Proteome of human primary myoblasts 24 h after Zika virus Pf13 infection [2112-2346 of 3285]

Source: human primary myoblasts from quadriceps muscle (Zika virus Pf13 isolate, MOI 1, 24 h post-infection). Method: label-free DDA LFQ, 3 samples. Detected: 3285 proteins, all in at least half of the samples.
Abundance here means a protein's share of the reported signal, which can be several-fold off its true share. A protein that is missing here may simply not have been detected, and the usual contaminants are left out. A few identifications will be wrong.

gene name	name	amount (ppm)	detected in
FMR1	Fragile X messenger ribonucleoprotein 1	16	3/3
TIMM13	Mitochondrial import inner membrane translocase subunit Tim13	16	3/3
ITGA6	Integrin alpha-6	16	3/3
MAN2B1	Lysosomal alpha-mannosidase	16	3/3
NUP54	Nucleoporin p54	16	3/3
PEX14	Peroxisomal membrane protein PEX14	16	3/3
AIP	AH receptor-interacting protein	16	3/3
SON	Protein SON	16	3/3
TM9SF4	Transmembrane 9 superfamily member 4	16	3/3
PYCR2	Pyrroline-5-carboxylate reductase 2	16	3/3
ZW10	Centromere/kinetochore protein zw10 homolog	16	3/3
DAD1	Dolichyl-diphosphooligosaccharide--protein glycosyltransferase subunit DAD1	16	3/3
SH2D4A	SH2 domain-containing protein 4A	16	3/3
RPA2	Replication protein A 32 kDa subunit	16	3/3
CBX1	Chromobox protein homolog 1	16	3/3
AK5	Adenylate kinase isoenzyme 5	16	3/3
SART3	Spliceosome associated factor 3, U4/U6 recycling protein	16	3/3
GABARAP	Gamma-aminobutyric acid receptor-associated protein	16	3/3
TIAL1	Nucleolysin TIAR	16	3/3
PPP3R1	Calcineurin subunit B type 1	16	3/3
LSM1	U6 snRNA-associated Sm-like protein LSm1	16	3/3
SNRPC	U1 small nuclear ribonucleoprotein C	16	3/3
PRKACB	cAMP-dependent protein kinase catalytic subunit beta	16	3/3
KCMF1	E3 ubiquitin-protein ligase KCMF1	16	3/3
WDR5	WD repeat-containing protein 5	16	3/3
PTPN14	Tyrosine-protein phosphatase non-receptor type 14	16	3/3
UMPS	Uridine 5'-monophosphate synthase	16	3/3
SNAPIN	SNARE-associated protein Snapin	16	3/3
POGLUT3	Protein O-glucosyltransferase 3	16	3/3
STX18	Syntaxin-18	16	3/3
SDCBP	Syntenin-1	16	3/3
MAP3K20	Mitogen-activated protein kinase kinase kinase 20	16	3/3
NDRG3	Protein NDRG3	16	3/3
RRAGA	Ras-related GTP-binding protein A	16	3/3
ARMCX3	Armadillo repeat-containing X-linked protein 3	16	3/3
PPP1R12C	Protein phosphatase 1 regulatory subunit 12C	16	3/3
SNRPB2	U2 small nuclear ribonucleoprotein B''	16	3/3
UBA5	Ubiquitin-like modifier-activating enzyme 5	16	3/3
ATP6V1F	V-type proton ATPase subunit F	16	3/3
TMED5	Transmembrane emp24 domain-containing protein 5	16	3/3
Q6ZSR9	Uncharacterized protein FLJ45252	16	3/3
TMCO1	Calcium load-activated calcium channel	16	3/3
COMMD1	COMM domain-containing protein 1	16	3/3
ERGIC3	Endoplasmic reticulum-Golgi intermediate compartment protein 3	16	3/3
DNAJC5	DnaJ homolog subfamily C member 5	16	3/3
PADI2	Protein-arginine deiminase type-2	16	3/3
RANBP3	Ran-binding protein 3	16	3/3
TBC1D5	TBC1 domain family member 5	16	3/3
PANK4	4'-phosphopantetheine phosphatase	16	3/3
RAD50	DNA repair protein RAD50	16	3/3
RNF213	E3 ubiquitin-protein ligase RNF213	16	2/3
SCO1	Protein SCO1 homolog, mitochondrial	15	3/3
ROCK1	Rho-associated protein kinase 1	15	3/3
STAMBP	STAM-binding protein	15	3/3
ERGIC2	Endoplasmic reticulum-Golgi intermediate compartment protein 2	15	3/3
ANO6	Anoctamin-6	15	3/3
TKFC	Triokinase/FMN cyclase	15	3/3
MEMO1	Protein MEMO1	15	3/3
APPL2	DCC-interacting protein 13-beta	15	3/3
CLPTM1L	Lipid scramblase CLPTM1L	15	3/3
CDC42EP3	Cdc42 effector protein 3	15	3/3
HDHD2	Haloacid dehalogenase-like hydrolase domain-containing protein 2	15	3/3
ABCF3	ATP-binding cassette sub-family F member 3	15	3/3
GATAD2B	Transcriptional repressor p66-beta	15	3/3
EMC7	Endoplasmic reticulum membrane protein complex subunit 7	15	3/3
PMM2	Phosphomannomutase 2	15	3/3
GMDS	GDP-mannose 4,6 dehydratase	15	3/3
BCAR1	Breast cancer anti-estrogen resistance protein 1	15	3/3
FAHD2A/FAHD2B	Oxaloacetate tautomerase FAHD2A, mitochondrial	15	3/3
SEPTIN8	Septin-8	15	3/3
TBC1D13	TBC1 domain family member 13	15	3/3
TTC9C	Tetratricopeptide repeat protein 9C	15	3/3
BPNT2	Golgi-resident adenosine 3',5'-bisphosphate 3'-phosphatase	15	3/3
RAD23A	UV excision repair protein RAD23 homolog A	15	3/3
ADI1	Acireductone dioxygenase	15	3/3
FBLIM1	Filamin-binding LIM protein 1	15	3/3
LSM14A	Protein LSM14 homolog A	15	3/3
SP100	Nuclear autoantigen Sp-100	15	3/3
TCF25	Ribosome quality control complex subunit TCF25	15	3/3
PSMF1	Proteasome inhibitor PI31 subunit	15	3/3
NUDT16	U8 snoRNA-decapping enzyme	15	3/3
NAT10	RNA cytidine acetyltransferase	15	3/3
PPP2R5E	Serine/threonine-protein phosphatase 2A 56 kDa regulatory subunit epsilon isoform	15	3/3
EEF1E1	Eukaryotic translation elongation factor 1 epsilon-1	15	3/3
CLASP1	CLIP-associating protein 1	15	3/3
NUDCD2	NudC domain-containing protein 2	15	3/3
POLR2C	DNA-directed RNA polymerase II subunit RPB3	15	3/3
AARSD1	Alanyl-tRNA editing protein Aarsd1	15	3/3
ME2	NAD-dependent malic enzyme, mitochondrial	15	3/3
ZFP36L1	mRNA decay activator protein ZFP36L1	15	3/3
SCAMP2	Secretory carrier-associated membrane protein 2	15	3/3
SYNJ2BP	Synaptojanin-2-binding protein	15	3/3
CSK	Tyrosine-protein kinase CSK	15	3/3
CHMP1A	Charged multivesicular body protein 1a	15	3/3
MYO18A	Unconventional myosin-XVIIIa	14	3/3
ITGA7	Integrin alpha-7	14	3/3
WDR18	WD repeat-containing protein 18	14	3/3
L3HYPDH	Trans-3-hydroxy-L-proline dehydratase	14	3/3
ELMO2	Engulfment and cell motility protein 2	14	3/3
IPO4	Importin-4	14	3/3
OGT	UDP-N-acetylglucosamine--peptide N-acetylglucosaminyltransferase 110 kDa subunit	14	3/3
COX7A2	Cytochrome c oxidase subunit 7A2, mitochondrial	14	3/3
UBE2H	Ubiquitin-conjugating enzyme E2 H	14	3/3
VPS11	Vacuolar protein sorting-associated protein 11 homolog	14	3/3
SNAP29	Synaptosomal-associated protein 29	14	3/3
MTMR6	Phosphatidylinositol-3,5-bisphosphate 3-phosphatase MTMR6	14	3/3
STAT2	Signal transducer and activator of transcription 2	14	3/3
COMMD9	COMM domain-containing protein 9	14	3/3
PCYT1A	Choline-phosphate cytidylyltransferase A	14	3/3
PRKG1	cGMP-dependent protein kinase 1	14	3/3
PPP1R9B	Neurabin-2	14	3/3
CHCHD2/CHCHD2P9	Coiled-coil-helix-coiled-coil-helix domain-containing protein 2	14	3/3
SEH1L	Nucleoporin SEH1	14	3/3
VPS18	Vacuolar protein sorting-associated protein 18 homolog	14	3/3
P3H2	Prolyl 3-hydroxylase 2	14	3/3
TAOK1	Serine/threonine-protein kinase TAO1	14	3/3
DOP1B	Protein DOP1B	14	2/3
FHOD1	FH1/FH2 domain-containing protein 1	14	3/3
NUP205	Nuclear pore complex protein Nup205	14	3/3
UBE3A	Ubiquitin-protein ligase E3A	14	3/3
COL6A2	Collagen alpha-2(VI) chain	14	3/3
CSNK1A1	Casein kinase I isoform alpha	14	3/3
HSPBP1	Hsp70-binding protein 1	14	3/3
TRIM3	Tripartite motif-containing protein 3	14	2/3
HINT2	Adenosine 5'-monophosphoramidase HINT2	14	3/3
CPOX	Oxygen-dependent coproporphyrinogen-III oxidase, mitochondrial	14	3/3
RBX1	E3 ubiquitin-protein ligase RBX1	14	3/3
GPX4	Phospholipid hydroperoxide glutathione peroxidase GPX4	14	3/3
LSM4	U6 snRNA-associated Sm-like protein LSm4	14	3/3
CYB5A	Cytochrome b5	14	3/3
SF3B5	Splicing factor 3B subunit 5	14	3/3
ATAD1	Outer mitochondrial transmembrane helix translocase	14	3/3
SEC61G	Protein transport protein Sec61 subunit gamma	14	3/3
FDXR	NADPH:adrenodoxin oxidoreductase, mitochondrial	14	3/3
ADA	Adenosine deaminase	14	3/3
MYO9B	Unconventional myosin-IXb	14	3/3
BROX	BRO1 domain-containing protein BROX	14	3/3
IDUA	Alpha-L-iduronidase	14	3/3
ABR	Active breakpoint cluster region-related protein	14	3/3
GNPDA1	Glucosamine-6-phosphate deaminase 1	14	3/3
SZRD1	SUZ RNA-binding domain-containing	14	3/3
MTCL1	Microtubule cross-linking factor 1	14	3/3
SRR	Serine racemase	14	3/3
STXBP6	Syntaxin-binding protein 6	14	2/3
AKR1C1	Aldo-keto reductase family 1 member C1	14	3/3
ZNF567	Zinc finger protein 567	14	3/3
NDUFV1	NADH dehydrogenase [ubiquinone] flavoprotein 1, mitochondrial	14	3/3
PREB	Guanine nucleotide-exchange factor SEC12	14	3/3
SUMO1	Small ubiquitin-related modifier 1	14	3/3
RTN2	Reticulon-2	14	3/3
NQO2	Ribosyldihydronicotinamide dehydrogenase [quinone]	14	3/3
LSM5	U6 snRNA-associated Sm-like protein LSm5	14	2/3
SYNC	Syncoilin	14	3/3
MYCBP	c-Myc-binding protein	14	3/3
GNAQ	Guanine nucleotide-binding protein G(q) subunit alpha	14	3/3
ALAD	Delta-aminolevulinic acid dehydratase	13	3/3
DHRS4	Dehydrogenase/reductase SDR family member 4	13	3/3
NUDT9	ADP-ribose pyrophosphatase, mitochondrial	13	3/3
U2SURP	U2 snRNP-associated SURP motif-containing protein	13	3/3
TBL1XR1	F-box-like/WD repeat-containing protein TBL1XR1	13	3/3
UBE2R2	Ubiquitin-conjugating enzyme E2 R2	13	3/3
HDDC2	5'-deoxynucleotidase HDDC2	13	3/3
PRPF6	Pre-mRNA-processing factor 6	13	3/3
TXNDC9	Thioredoxin domain-containing protein 9	13	3/3
SSRP1	FACT complex subunit SSRP1	13	3/3
LYPLAL1	Lysophospholipase-like protein 1	13	3/3
TBK1	Serine/threonine-protein kinase TBK1	13	3/3
SRPK2	SRSF protein kinase 2	13	3/3
SNW1	SNW domain-containing protein 1	13	3/3
RABL3	Rab-like protein 3	13	3/3
RAB3B	Ras-related protein Rab-3B	13	3/3
ZNF207	BUB3-interacting and GLEBS motif-containing protein ZNF207	13	3/3
STRN4	Striatin-4	13	3/3
SRA1	Steroid receptor RNA activator 1	13	3/3
EIF4G3	Eukaryotic translation initiation factor 4 gamma 3	13	3/3
SELENOM	Selenoprotein M	13	3/3
ASMTL	Probable bifunctional dTTP/UTP pyrophosphatase/methyltransferase protein	13	3/3
RRP12	RRP12-like protein	13	3/3
WFS1	Wolframin	13	3/3
L1CAM	Neural cell adhesion molecule L1	13	3/3
BRCC3	Lys-63-specific deubiquitinase BRCC36	13	3/3
BNIP3L	BCL2/adenovirus E1B 19 kDa protein-interacting protein 3-like	13	3/3
SORBS3	Vinexin	13	3/3
MYL6B	Myosin light chain 6B	13	3/3
C1QBP	Complement component 1 Q subcomponent-binding protein, mitochondrial	13	3/3
GEMIN5	Gem-associated protein 5	13	3/3
NUMBL	Numb-like protein	13	3/3
CHMP3	Charged multivesicular body protein 3	13	3/3
LSM7	U6 snRNA-associated Sm-like protein LSm7	13	3/3
CHMP6	Charged multivesicular body protein 6	13	3/3
MTX2	Metaxin-2	13	3/3
MAP4K5	Mitogen-activated protein kinase kinase kinase kinase 5	13	3/3
GNL3	Guanine nucleotide-binding protein-like 3	13	3/3
SRP19	Signal recognition particle 19 kDa protein	13	3/3
FKBP14	Peptidyl-prolyl cis-trans isomerase FKBP14	13	3/3
PRPSAP1	Phosphoribosyl pyrophosphate synthase-associated protein 1	13	3/3
ATP2B3	Plasma membrane calcium-transporting ATPase 3	13	3/3
FHL3	Four and a half LIM domains protein 3	13	3/3
RHEB	GTP-binding protein Rheb	13	3/3
ARHGEF10	Rho guanine nucleotide exchange factor 10	13	3/3
SNX17	Sorting nexin-17	13	3/3
FAM50A	Protein FAM50A	13	3/3
TSC22D3	TSC22 domain family protein 3	13	3/3
SNX4	Sorting nexin-4	13	3/3
NUDCD1	NudC domain-containing protein 1	13	3/3
CHPF	Chondroitin sulfate synthase 2	13	3/3
HSPA4L	Heat shock 70 kDa protein 4L	13	3/3
SEC23B	Protein transport protein Sec23B	13	3/3
BRIX1	Ribosome biogenesis protein BRX1 homolog	13	3/3
TIMM9	Mitochondrial import inner membrane translocase subunit Tim9	13	3/3
SNX27	Sorting nexin-27	13	3/3
STRN	Striatin	13	3/3
MOB4	MOB-like protein phocein	13	3/3
PIP4K2B	Phosphatidylinositol 5-phosphate 4-kinase type-2 beta	13	3/3
UBE2I	SUMO-conjugating enzyme UBC9	13	3/3
IKBKG	NF-kappa-B essential modulator	12	3/3
VPS33A	Vacuolar protein sorting-associated protein 33A	12	3/3
MMUT	Methylmalonyl-CoA mutase, mitochondrial	12	3/3
TBC1D23	TBC1 domain family member 23	12	3/3
NXN	Nucleoredoxin	12	3/3
ACADM	Medium-chain specific acyl-CoA dehydrogenase, mitochondrial	12	3/3
CUL4B	Cullin-4B	12	3/3
COMMD2	COMM domain-containing protein 2	12	3/3
COX7C	Cytochrome c oxidase subunit 7C, mitochondrial	12	3/3
GAK	Cyclin-G-associated kinase	12	3/3
ALDH16A1	Aldehyde dehydrogenase family 16 member A1	12	3/3
POLR2E	DNA-directed RNA polymerases I, II, and III subunit RPABC1	12	3/3
CACNA2D1	Voltage-dependent calcium channel subunit alpha-2/delta-1	12	3/3
ABRAXAS2	BRISC complex subunit Abraxas 2	12	3/3
COMMD4	COMM domain-containing protein 4	12	3/3
GTF2F2	General transcription factor IIF subunit 2	12	3/3
SPRYD7	SPRY domain-containing protein 7	12	3/3
ARL2BP	ADP-ribosylation factor-like protein 2-binding protein	12	3/3
VPS25	Vacuolar protein-sorting-associated protein 25	12	3/3
SH3BP5L	SH3 domain-binding protein 5-like	12	3/3